Ddx5, Probable ATP-dependent RNA helicase DDX5 in Rattus norvegicus [Q6AYI1]

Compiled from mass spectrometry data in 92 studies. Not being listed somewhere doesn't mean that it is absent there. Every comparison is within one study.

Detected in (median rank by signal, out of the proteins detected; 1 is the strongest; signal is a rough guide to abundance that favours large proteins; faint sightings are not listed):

* heart primordium — no. 76 of 7200 (1 study)
* INS-1E cells — no. 85 of 6300 (2 studies, 36 to 130)
* R28 cells — no. 73 of 4200 (1 study)
* primitive heart tube — no. 160 of 7100 (1 study)
* RCS cells — no. 120 of 3400 (1 study)
* INS-1 cells — no. 140 of 5000 (1 study)
* ependymal cells — no. 73 of 1100 (1 study)
* cerebellum molecular layer — no. 160 of 5100 (1 study)
* thymus — no. 140 of 3800 (1 study)
* oligodendrocyte precursor cells — no. 150 of 3400 (1 study)
* cardiomyocyte-neuron co-culture — no. 150 of 2500 (1 study)
* testis — no. 210 of 4400 (2 studies, 170 to 240)
* astrocytes — no. 170 of 2200 (2 studies, 61 to 270)
* cortical neurons — no. 210 of 3300 (2 studies, 120 to 300)
* NR8383 cells — no. 280 of 6000 (1 study)
* biotube graft — no. 150 of 1600 (1 study)
* atrial cardiomyocytes — no. 240 of 4400 (1 study)
* cultured neuronal cells — no. 340 of 6300 (1 study)
* lung — no. 390 of 7600 (2 studies, 340 to 440)
* cerebellar white matter — no. 320 of 4900 (1 study)
* neurointermediate lobe of pituitary — no. 450 of 7400 (2 studies, 420 to 480)
* medial prefrontal cortex — no. 360 of 4500 (1 study)
* ovary — no. 290 of 2400 (1 study)
* glomerulus — no. 480 of 6200 (1 study)
* submandibular gland — no. 420 of 4700 (1 study)
* C6 cells — no. 170 of 770 (1 study)
* trigeminal ganglion — no. 440 of 4800 (1 study)
* visual cortex — no. 300 of 1900 (1 study)
* bone marrow mesenchymal stromal cells — no. 630 of 7300 (1 study)
* PC12 cells — no. 460 of 3700 (2 studies, 270 to 660)
* nucleus accumbens — no. 580 of 5900 (2 studies, 580 to 590)
* colon — no. 340 of 1800 (1 study)
* kidney — no. 580 of 5100 (3 studies, 510 to 670)
* cardiomyocytes — no. 520 of 4000 (3 studies, 190 to 640)
* right atrium — no. 640 of 5700 (1 study)
* left atrium — no. 650 of 5600 (1 study)
* cardiac fibroblasts — no. 460 of 2800 (1 study)
* frontal cortex — no. 680 of 5800 (2 studies, 200 to 1200)
* kidney tubules — no. 700 of 5900 (1 study)
* skeletal muscle — no. 560 of 3400 (1 study)
* right ventricle — no. 730 of 5300 (1 study)
* hippocampus — no. 680 of 4200 (10 studies, middle half 540 to 830)
* brain — no. 660 of 3600 (4 studies, 540 to 880)
* medial amygdala — no. 810 of 4500 (1 study)
* left ventricle — no. 900 of 5400 (1 study)
* neocortex — no. 720 of 3300 (1 study)
* periodontal ligament — no. 310 of 600 (1 study)
* liver — no. 760 of 3500 (7 studies, 160 to 1200)
* skin — no. 360 of 780 (1 study)
* spermatids — no. 900 of 4200 (1 study)
* spermatocytes — no. 920 of 4300 (1 study)
* prostate — no. 920 of 3900 (1 study)
* heart — no. 1100 of 4200 (7 studies, 430 to 1400)
* Sertoli cells — no. 1200 of 4400 (1 study)
* liver microtissues — no. 550 of 880 (1 study)
* heart left ventricle — no. 1100 of 3300 (4 studies, 700 to 1400)
* cerebral cortex — no. 1200 of 3900 (1 study)
* bronchoalveolar lavage fluid — no. 650 of 1100 (1 study)
* cerebrospinal fluid — no. 680 of 990 (1 study)
* blood — no. 810 of 1400 (1 study)
* spinal dorsal horn — no. 930 of 1700 (1 study)
* primary hepatocytes — no. 1200 of 2200 (1 study)
* spinal cord — no. 2400 of 6700 (2 studies, 990 to 3900)

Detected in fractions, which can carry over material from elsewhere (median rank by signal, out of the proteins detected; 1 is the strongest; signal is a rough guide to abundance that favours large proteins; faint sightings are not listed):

* INS-1E cells, nucleus — no. 12 of 9300 (1 study)
* forebrain, nucleus — no. 22 of 850 (1 study)
* INS-1E cells, membranes — no. 200 of 9300 (1 study)
* cardiomyocytes, membranes and myofilaments — no. 180 of 1500 (1 study)
* L6 myoblasts, membranes — no. 450 of 6200 (1 study)
* right ventricle, mitochondria — no. 490 of 2500 (1 study)
* frontal cortex, synaptosomes — no. 840 of 6700 (1 study)
* liver, microsomes — no. 920 of 5400 (1 study)
* brain, synaptic vesicles — no. 770 of 3200 (1 study)
* hippocampus, synaptoneurosomes — no. 1100 of 3800 (1 study)

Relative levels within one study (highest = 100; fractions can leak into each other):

* testis 100, lung 55, kidney 49, skeletal muscle 33
* testis 100, brain 50, kidney 46, liver 38
* fractions of INS-1E cells: nucleus 100, whole 8, membranes 6, cytoplasm 1

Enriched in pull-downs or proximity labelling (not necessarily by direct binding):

* UV crosslinked vs non-crosslinked, phenylephrine-treated cells, in RNA-interactome-capture pull-downs from cultured neonatal rat cardiomyocytes: 2.8x (n=2)

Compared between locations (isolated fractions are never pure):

* C6 glioma cells vs astrocytes, in Rattus norvegicus: 1.6x higher (n=11)
* cytoplasm vs total lysate, in Rattus norvegicus INS-1E cells: 14x lower (n=3)
* nucleus vs total lysate, in Rattus norvegicus INS-1E cells: 12x higher (n=3)
* testis vs kidney, in Rattus norvegicus: 2.1x higher (n=4)
* testis vs liver, in Rattus norvegicus: 2.7x higher (n=3)